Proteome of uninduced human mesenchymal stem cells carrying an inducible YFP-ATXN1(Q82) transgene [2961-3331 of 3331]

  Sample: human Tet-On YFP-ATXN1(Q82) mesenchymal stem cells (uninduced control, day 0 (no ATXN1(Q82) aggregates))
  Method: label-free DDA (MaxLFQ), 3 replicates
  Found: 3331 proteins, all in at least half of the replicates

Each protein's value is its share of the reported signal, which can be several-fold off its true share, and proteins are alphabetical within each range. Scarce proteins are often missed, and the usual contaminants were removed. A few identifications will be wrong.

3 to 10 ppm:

| gene name | protein name |
| --- | --- |
| ABCC4 | ATP-binding cassette sub-family C member 4 |
| ABCD1 | ATP-binding cassette sub-family D member 1 |
| ACBD5 | Acyl-CoA-binding domain-containing protein 5 |
| ACOT8 | Acyl-coenzyme A thioesterase 8 |
| AKAP9 | A-kinase anchor protein 9 |
| ALDH16A1 | Aldehyde dehydrogenase family 16 member A1 |
| ALDH4A1 | Delta-1-pyrroline-5-carboxylate dehydrogenase, mitochondrial |
| ALG11 | GDP-Man:Man(3)GlcNAc(2)-PP-Dol alpha-1,2-mannosyltransferase |
| AP1S1 | AP-1 complex subunit sigma-1A |
| AP3M2 | AP-3 complex subunit mu-2 |
| APIP | Methylthioribulose-1-phosphate dehydratase |
| APOBEC3C | DNA dC->dU-editing enzyme APOBEC-3C |
| APPL1 | DCC-interacting protein 13-alpha |
| ARFGEF1 | Brefeldin A-inhibited guanine nucleotide-exchange protein 1 |
| ARFRP1 | ADP-ribosylation factor-related protein 1 |
| ARHGAP18 | Rho GTPase-activating protein 18 |
| ARHGAP35 | Rho GTPase-activating protein 35 |
| ARHGEF17 | Rho guanine nucleotide exchange factor 17 |
| ATP1B1 | Sodium/potassium-transporting ATPase subunit beta-1 |
| AVL9 | Late secretory pathway protein AVL9 homolog |
| B4GALT7 | Beta-1,4-galactosyltransferase 7 |
| BAIAP2 | BAR/IMD domain-containing adapter protein 2 |
| BCKDHB | 2-oxoisovalerate dehydrogenase subunit beta, mitochondrial |
| BCS1L | Mitochondrial chaperone BCS1 |
| BIN3 | Bridging integrator 3 |
| C19orf25 | UPF0449 protein C19orf25 |
| CBL | E3 ubiquitin-protein ligase CBL |
| CBX1 | Chromobox protein homolog 1 |
| CCDC43 | Coiled-coil domain-containing protein 43 |
| CHPF | Chondroitin sulfate synthase 2 |
| CNOT7 | CCR4-NOT transcription complex subunit 7 |
| CNRIP1 | CB1 cannabinoid receptor-interacting protein 1 |
| COBLL1 | Cordon-bleu protein-like 1 |
| COMMD7 | COMM domain-containing protein 7 |
| CORO7 | Coronin-7 |
| CPA4 | Carboxypeptidase A4 |
| CPSF2 | Cleavage and polyadenylation specificity factor subunit 2 |
| CSTF2 | Cleavage stimulation factor subunit 2 |
| CYP20A1 | Cytochrome P450 20A1 |
| DCAKD | Dephospho-CoA kinase domain-containing protein |
| DDX47 | Probable ATP-dependent RNA helicase DDX47 |
| DDX50 | ATP-dependent RNA helicase DDX50 |
| DDX54 | ATP-dependent RNA helicase DDX54 |
| DECR2 | Peroxisomal 2,4-dienoyl-CoA reductase [(3E)-enoyl-CoA-producing] |
| DHX36 | ATP-dependent DNA/RNA helicase DHX36 |
| DKK3 | Dickkopf-related protein 3 |
| DNASE1L1 | Deoxyribonuclease-1-like 1 |
| DOCK1 | Dedicator of cytokinesis protein 1 |
| DPAGT1 | UDP-N-acetylglucosamine--dolichyl-phosphate N-acetylglucosaminephosphotransferase |
| DRAP1 | Dr1-associated corepressor |
| EML3 | Echinoderm microtubule-associated protein-like 3 |
| EPG5 | Ectopic P granules protein 5 homolog |
| EPM2AIP1 | EPM2A-interacting protein 1 |
| EXOSC6 | Exosome complex component MTR3 |
| FAM107B | Protein FAM107B |
| FAM136A | Protein FAM136A |
| FLAD1 | FAD synthase |
| FYCO1 | FYVE and coiled-coil domain-containing protein 1 |
| GALC | Galactocerebrosidase |
| GATD1 | Glutamine amidotransferase-like class 1 domain-containing protein 1 |
| GID8 | Glucose-induced degradation protein 8 homolog |
| GIT2 | ARF GTPase-activating protein GIT2 |
| GLT8D1 | Glycosyltransferase 8 domain-containing protein 1 |
| GMDS | GDP-mannose 4,6 dehydratase |
| GNA13 | Guanine nucleotide-binding protein subunit alpha-13 |
| GNPAT | Dihydroxyacetone phosphate acyltransferase |
| GOLGA1 | Golgin subfamily A member 1 |
| GORASP1 | Golgi reassembly-stacking protein 1 |
| GTF2F2 | General transcription factor IIF subunit 2 |
| HEATR5A | HEAT repeat-containing protein 5A |
| HS1BP3 | HCLS1-binding protein 3 |
| HS2ST1 | Heparan sulfate 2-O-sulfotransferase 1 |
| HSPA14 | Heat shock 70 kDa protein 14 |
| HSPA2 | Heat shock-related 70 kDa protein 2 |
| HSPG2 | Basement membrane-specific heparan sulfate proteoglycan core protein |
| ICMT | Protein-S-isoprenylcysteine O-methyltransferase |
| IFIT5 | Interferon-induced protein with tetratricopeptide repeats 5 |
| IMP3 | U3 small nucleolar ribonucleoprotein protein IMP3 |
| IPO8 | Importin-8 |
| IRF3 | Interferon regulatory factor 3 |
| ITM2B | Integral membrane protein 2B |
| ITPRIP | Inositol 1,4,5-trisphosphate receptor-interacting protein |
| KIAA2013 | Uncharacterized protein KIAA2013 |
| KIF1C | Kinesin-like protein KIF1C |
| KIRREL1 | Kin of IRRE-like protein 1 |
| LANCL2 | LanC-like protein 2 |
| LCMT1 | Leucine carboxyl methyltransferase 1 |
| LMAN2L | VIP36-like protein |
| LMCD1 | LIM and cysteine-rich domains protein 1 |
| LTN1 | E3 ubiquitin-protein ligase listerin |
| LUC7L | Putative RNA-binding protein Luc7-like 1 |
| LZIC | Protein LZIC |
| MAK16 | Protein MAK16 homolog |
| MALT1 | Mucosa-associated lymphoid tissue lymphoma translocation protein 1 |
| MCM2 | DNA replication licensing factor MCM2 |
| MECP2 | Methyl-CpG-binding protein 2 |
| MIX23 | Protein MIX23 |
| MRFAP1/MRFAP1L1 | MORF4 family-associated protein 1 |
| MROH1 | Maestro heat-like repeat-containing protein family member 1 |
| MRPL10 | Large ribosomal subunit protein uL10m |
| MRPL34 | Large ribosomal subunit protein bL34m |
| MRPL46 | Large ribosomal subunit protein mL46 |
| MRPL53 | Large ribosomal subunit protein mL53 |
| MRPS10 | Small ribosomal subunit protein uS10m |
| MRPS24 | Small ribosomal subunit protein uS3m |
| MYL6B | Myosin light chain 6B |
| MYO10 | Unconventional myosin-X |
| NAV1 | Neuron navigator 1 |
| NF2 | Merlin |
| NOB1 | RNA-binding protein NOB1 |
| NOC3L | Nucleolar complex protein 3 homolog |
| NTPCR | Cancer-related nucleoside-triphosphatase |
| NUDT16 | U8 snoRNA-decapping enzyme |
| NUP107 | Nuclear pore complex protein Nup107 |
| NUP98 | Nuclear pore complex protein Nup98-Nup96 |
| OGFR | Opioid growth factor receptor |
| OSBPL11/OSBPL10 | Oxysterol-binding protein-related protein 11 |
| OTULIN | Ubiquitin thioesterase otulin |
| PANK4 | 4'-phosphopantetheine phosphatase |
| PC | Pyruvate carboxylase, mitochondrial |
| PCYT2 | Ethanolamine-phosphate cytidylyltransferase |
| PDE6D | Retinal rod rhodopsin-sensitive cGMP 3',5'-cyclic phosphodiesterase subunit delta |
| PGM2L1 | Glucose 1,6-bisphosphate synthase |
| PIGT | GPI-anchor transamidase component PIGT |
| PIK3R4 | Phosphoinositide 3-kinase regulatory subunit 4 |
| PITHD1 | PITH domain-containing protein 1 |
| PLXNA1/PLXNA4 | Plexin-A1 |
| POLR2C | DNA-directed RNA polymerase II subunit RPB3 |
| PPFIA1 | Liprin-alpha-1 |
| PPP1R2/PPP1R2B | Protein phosphatase inhibitor 2 |
| PRKD1 | Serine/threonine-protein kinase D1 |
| PROCR | Endothelial protein C receptor |
| PRP4K | Serine/threonine-protein kinase PRP4 homolog |
| PUS1 | Pseudouridylate synthase 1 homolog |
| QNG1 | Queuosine 5'-phosphate N-glycosylase/hydrolase |
| QSOX2 | Sulfhydryl oxidase 2 |
| RAB27A | Ras-related protein Rab-27A |
| RANBP9 | Ran-binding protein 9 |
| RAPH1 | Ras-associated and pleckstrin homology domains-containing protein 1 |
| RBBP9 | Serine hydrolase RBBP9 |
| RBFOX1/RBFOX2 | RNA binding protein fox-1 homolog 1 |
| RBM17 | Splicing factor 45 |
| RBM42 | RNA-binding protein 42 |
| RIMOC1 | RAB7A-interacting MON1-CCZ1 complex subunit 1 |
| RMDN2 | Regulator of microtubule dynamics protein 2 |
| RUFY3 | Protein RUFY3 |
| RWDD1 | RWD domain-containing protein 1 |
| SAMD4B | Protein Smaug homolog 2 |
| SART1 | U4/U6.U5 tri-snRNP-associated protein 1 |
| SCRN3 | Secernin-3 |
| SELENOT | Thioredoxin reductase-like selenoprotein T |
| SH3GLB2 | Endophilin-B2 |
| SLC30A5 | Proton-coupled zinc antiporter SLC30A5 |
| SMARCC1 | SWI/SNF complex subunit SMARCC1 |
| SMARCE1 | SWI/SNF-related matrix-associated actin-dependent regulator of chromatin subfamily E member 1 |
| SMCHD1 | Structural maintenance of chromosomes flexible hinge domain-containing protein 1 |
| SMG9 | Nonsense-mediated mRNA decay factor SMG9 |
| SNRPB2 | U2 small nuclear ribonucleoprotein B'' |
| SRPK2 | SRSF protein kinase 2 |
| ST3GAL1 | CMP-N-acetylneuraminate-beta-galactosamide-alpha-2,3-sialyltransferase 1 |
| STBD1 | Starch-binding domain-containing protein 1 |
| STC2 | Stanniocalcin-2 |
| STX16 | Syntaxin-16 |
| SUN1 | SUN domain-containing protein 1 |
| SVIL | Supervillin |
| TACO1 | Translational activator of cytochrome c oxidase 1 |
| TAP2 | Antigen peptide transporter 2 |
| TATDN1 | Deoxyribonuclease TATDN1 |
| TBC1D4 | TBC1 domain family member 4 |
| TBC1D9B | TBC1 domain family member 9B |
| TCOF1 | Treacle protein |
| TCP11L1 | T-complex protein 11-like protein 1 |
| TGFB2 | Transforming growth factor beta-2 proprotein |
| THUMPD3 | tRNA (guanine(6)-N(2))-methyltransferase THUMP3 |
| TIA1 | Cytotoxic granule associated RNA binding protein TIA1 |
| TJP2 | Tight junction protein 2 |
| TMEM120A | Transmembrane protein 120A |
| TMEM59 | Transmembrane protein 59 |
| TMF1 | TATA element modulatory factor |
| TPRKB | EKC/KEOPS complex subunit TPRKB |
| TRAPPC13 | Trafficking protein particle complex subunit 13 |
| TRIM21 | E3 ubiquitin-protein ligase TRIM21 |
| TRIP4 | Activating signal cointegrator 1 |
| TSC22D4 | TSC22 domain family protein 4 |
| TSR1 | Pre-rRNA-processing protein TSR1 homolog |
| TXNIP | Thioredoxin-interacting protein |
| UBE2G1 | Ubiquitin-conjugating enzyme E2 G1 |
| UBQLN4 | Ubiquilin-4 |
| UFSP2 | Ufm1-specific protease 2 |
| USP47 | Ubiquitin carboxyl-terminal hydrolase 47 |
| UTP14A/UTP14C | U3 small nucleolar RNA-associated protein 14 homolog A |
| VPS33B | Vacuolar protein sorting-associated protein 33B |
| VPS39 | Vam6/Vps39-like protein |
| VTI1B | Vesicle transport through interaction with t-SNAREs homolog 1B |
| WDR3 | WD repeat-containing protein 3 |
| WNT5A/WNT5B | Protein Wnt-5a |
| XPO5 | Exportin-5 |
| XRN1 | 5'-3' exoribonuclease 1 |
| YIPF4 | Protein YIPF4 |
| YME1L1 | ATP-dependent zinc metalloprotease YME1L1 |
| YTHDF2 | YTH domain-containing family protein 2 |

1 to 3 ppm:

| symbol | protein name |
| --- | --- |
| AAGAB | Alpha- and gamma-adaptin-binding protein p34 |
| AAMP | Angio-associated migratory cell protein |
| ABAT | 4-aminobutyrate aminotransferase, mitochondrial |
| ABHD11 | sn-1-specific diacylglycerol lipase ABHD11 |
| ABLIM3 | Actin-binding LIM protein 3 |
| AKT2 | RAC-beta serine/threonine-protein kinase |
| AKT3 | RAC-gamma serine/threonine-protein kinase |
| ALDH3A2 | Aldehyde dehydrogenase family 3 member A2 |
| ANKRD52 | Serine/threonine-protein phosphatase 6 regulatory ankyrin repeat subunit C |
| ANTXR1 | Anthrax toxin receptor 1 |
| ATG5 | Autophagy protein 5 |
| ATL1 | Atlastin-1 |
| ATL2 | Atlastin-2 |
| BIRC6 | Dual E2 ubiquitin-conjugating enzyme/E3 ubiquitin-protein ligase BIRC6 |
| BNIP1 | Vesicle transport protein SEC20 |
| C17orf75 | Protein Njmu-R1 |
| CA5B | Carbonic anhydrase 5B, mitochondrial |
| CC2D1A | Coiled-coil and C2 domain-containing protein 1A |
| CCDC51 | Mitochondrial potassium channel |
| CCDC90B | Coiled-coil domain-containing protein 90B, mitochondrial |
| CCNY | Cyclin-Y |
| CDC23 | Cell division cycle protein 23 homolog |
| CDK11A/CDK11B | Cyclin-dependent kinase 11A |
| CERT1 | Ceramide transfer protein |
| CHERP | Calcium homeostasis endoplasmic reticulum protein |
| CHUK | Inhibitor of nuclear factor kappa-B kinase subunit alpha |
| COG3 | Conserved oligomeric Golgi complex subunit 3 |
| COG4 | Conserved oligomeric Golgi complex subunit 4 |
| CORO2B | Coronin-2B |
| CSGALNACT2 | Chondroitin sulfate N-acetylgalactosaminyltransferase 2 |
| CSTF3 | Cleavage stimulation factor subunit 3 |
| DCXR | L-xylulose reductase |
| DENND10/DENND10P1 | DENN domain-containing protein 10 |
| DHX16 | Pre-mRNA-splicing factor ATP-dependent RNA helicase DHX16 |
| DHX38 | Pre-mRNA-splicing factor ATP-dependent RNA helicase PRP16 |
| DNAJC17 | DnaJ homolog subfamily C member 17 |
| DNAJC9 | DnaJ homolog subfamily C member 9 |
| EARS2 | Nondiscriminating glutamyl-tRNA synthetase EARS2, mitochondrial |
| EDEM3 | ER degradation-enhancing alpha-mannosidase-like protein 3 |
| EHD3 | EH domain-containing protein 3 |
| EI24 | Etoposide-induced protein 2.4 homolog |
| EPB41L1 | Band 4.1-like protein 1 |
| ERI3 | ERI1 exoribonuclease 3 |
| ERVK3-1 | Endogenous retrovirus group K3 member 1 |
| EXT2 | Exostosin-2 |
| FAM120B | Constitutive coactivator of peroxisome proliferator-activated receptor gamma |
| FASTKD2 | FAST kinase domain-containing protein 2, mitochondrial |
| FBXO44 | F-box only protein 44 |
| FMNL3 | Formin-like protein 3 |
| FRYL | Protein furry homolog-like |
| GALNT10 | Polypeptide N-acetylgalactosaminyltransferase 10 |
| GEMIN4 | Gem-associated protein 4 |
| GEMIN5 | Gem-associated protein 5 |
| GIGYF2 | GRB10-interacting GYF protein 2 |
| GRIPAP1 | GRIP1-associated protein 1 |
| GSPT2 | Eukaryotic peptide chain release factor GTP-binding subunit ERF3B |
| GUSB | Beta-glucuronidase |
| HAT1 | Histone acetyltransferase type B catalytic subunit |
| HEATR6 | HEAT repeat-containing protein 6 |
| HECTD3 | E3 ubiquitin-protein ligase HECTD3 |
| HPS5 | BLOC-2 complex member HPS5 |
| INTS3 | Integrator complex subunit 3 |
| ISCU | Iron-sulfur cluster assembly enzyme ISCU |
| ISOC1 | Isochorismatase domain-containing protein 1 |
| ITPRID2 | Protein ITPRID2 |
| LDLRAP1 | Low density lipoprotein receptor adapter protein 1 |
| LHPP | Phospholysine phosphohistidine inorganic pyrophosphate phosphatase |
| LPGAT1 | Acyl-CoA:lysophosphatidylglycerol acyltransferase 1 |
| MAPK9 | Mitogen-activated protein kinase 9 |
| METTL13 | eEF1A lysine and N-terminal methyltransferase |
| METTL26 | Methyltransferase-like 26 |
| MGMT | Methylated-DNA--protein-cysteine methyltransferase |
| MLF2 | Myeloid leukemia factor 2 |
| MPV17 | Mitochondrial inner membrane protein Mpv17 |
| MRI1 | Methylthioribose-1-phosphate isomerase |
| MRPS18A | Large ribosomal subunit protein mL66 |
| MSH6 | DNA mismatch repair protein Msh6 |
| MSI2 | RNA-binding protein Musashi homolog 2 |
| MXRA8 | Matrix remodeling-associated protein 8 |
| NACC1 | Nucleus accumbens-associated protein 1 |
| NF1 | Neurofibromin |
| NFS1 | Cysteine desulfurase |
| NOP9 | Nucleolar protein 9 |
| NQO2 | Ribosyldihydronicotinamide dehydrogenase [quinone] |
| NR3C1 | Glucocorticoid receptor |
| NUP188 | Nucleoporin NUP188 |
| OPA3 | Optic atrophy 3 protein |
| PALS1 | Protein PALS1 |
| PATL1 | Protein PAT1 homolog 1 |
| PDXP | Chronophin |
| PEAK1 | Inactive tyrosine-protein kinase PEAK1 |
| PIK3R2 | Phosphatidylinositol 3-kinase regulatory subunit beta |
| PKD2 | Polycystin-2 |
| PKN2 | Serine/threonine-protein kinase N2 |
| PPP4R3A | Serine/threonine-protein phosphatase 4 regulatory subunit 3A |
| PPP6R1 | Serine/threonine-protein phosphatase 6 regulatory subunit 1 |
| PRAF2 | PRA1 family protein 2 |
| RABGAP1 | Rab GTPase-activating protein 1 |
| RAE1 | mRNA export factor RAE1 |
| RBM10/RBM6 | RNA-binding protein 10 |
| RMND1 | Required for meiotic nuclear division protein 1 homolog |
| RPP30 | Ribonuclease P protein subunit p30 |
| RPP40 | Ribonuclease P protein subunit p40 |
| RPTOR | Regulatory-associated protein of mTOR |
| RUSF1 | RUS family member 1 |
| RWDD4 | RWD domain-containing protein 4 |
| SACS | Sacsin |
| SELENBP1 | Methanethiol oxidase |
| SETDB1 | Histone-lysine N-methyltransferase SETDB1 |
| SH3PXD2A | SH3 and PX domain-containing protein 2A |
| SIRPA | Tyrosine-protein phosphatase non-receptor type substrate 1 |
| SLC12A2 | Solute carrier family 12 member 2 |
| SMARCA4 | SWI/SNF-related matrix-associated actin-dependent regulator of chromatin subfamily A member 4 |
| SMIM7 | Small integral membrane protein 7 |
| SNF8 | Vacuolar-sorting protein SNF8 |
| SORT1 | Sortilin |
| SPPL2B | Signal peptide peptidase-like 2B |
| SRGAP2 | SLIT-ROBO Rho GTPase-activating protein 2 |
| STRIP1/STRIP2 | Striatin-interacting protein 1 |
| SYDE1 | Rho GTPase-activating protein SYDE1 |
| TBC1D10A | TBC1 domain family member 10A |
| TBC1D2 | TBC1 domain family member 2A |
| TBC1D2B | TBC1 domain family member 2B |
| TBC1D5 | TBC1 domain family member 5 |
| TBC1D8B | TBC1 domain family member 8B |
| TBCC | Tubulin-specific chaperone C |
| TCF25 | Ribosome quality control complex subunit TCF25 |
| TIMMDC1 | Complex I assembly factor TIMMDC1, mitochondrial |
| TMCO3 | Transmembrane and coiled-coil domain-containing protein 3 |
| TNFAIP2 | Tumor necrosis factor alpha-induced protein 2 |
| TRAPPC5 | Trafficking protein particle complex subunit 5 |
| TRIM3 | Tripartite motif-containing protein 3 |
| TRIM56 | E3 ubiquitin-protein ligase TRIM56 |
| TUBGCP2 | Gamma-tubulin complex component 2 |
| TYMP | Thymidine phosphorylase |
| UAP1L1 | UDP-N-acetylhexosamine pyrophosphorylase-like protein 1 |
| UBASH3B | Ubiquitin-associated and SH3 domain-containing protein B |
| UBR1 | E3 ubiquitin-protein ligase UBR1 |
| USE1 | Vesicle transport protein USE1 |
| USP4 | Ubiquitin carboxyl-terminal hydrolase 4 |
| VIPAS39 | Spermatogenesis-defective protein 39 homolog |
| VPS13C | Intermembrane lipid transfer protein VPS13C |
| VPS37B | Vacuolar protein sorting-associated protein 37B |
| VPS41 | Vacuolar protein sorting-associated protein 41 homolog |
| VPS50 | Syndetin |
| WDR12 | Ribosome biogenesis protein WDR12 |
| WDR36 | WD repeat-containing protein 36 |
| YRDC | Threonylcarbamoyl-AMP synthase |
| ZFAND1 | AN1-type zinc finger protein 1 |

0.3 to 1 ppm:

| symbol | name |
| --- | --- |
| ANAPC1 | Anaphase-promoting complex subunit 1 |
| ARAP1 | Arf-GAP with Rho-GAP domain, ANK repeat and PH domain-containing protein 1 |
| ARMC6 | Armadillo repeat-containing protein 6 |
| DOLPP1 | Dolichyldiphosphatase 1 |
| EHBP1 | EH domain-binding protein 1 |
| EXD2 | Exonuclease 3'-5' domain-containing protein 2 |
| FNTB | Protein farnesyltransferase subunit beta |
| GXYLT1 | Glucoside xylosyltransferase 1 |
| ITPR2 | Inositol 1,4,5-trisphosphate-gated calcium channel ITPR2 |
| IWS1 | Protein IWS1 homolog |
| PIK3CA | Phosphatidylinositol 4,5-bisphosphate 3-kinase catalytic subunit alpha isoform |
| PIR | Pirin |
| QRICH1 | Transcriptional regulator QRICH1 |
| QSOX1 | Sulfhydryl oxidase 1 |
| RASA3 | Ras GTPase-activating protein 3 |
| RBM28 | RNA-binding protein 28 |
| SEC14L2/SEC14L3 | SEC14-like protein 2 |
| TLN2 | Talin-2 |
| TRAPPC6B | Trafficking protein particle complex subunit 6B |
| YLPM1 | YLP motif-containing protein 1 |

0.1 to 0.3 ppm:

| gene | description |
| --- | --- |
| ERCC4 | DNA repair endonuclease XPF |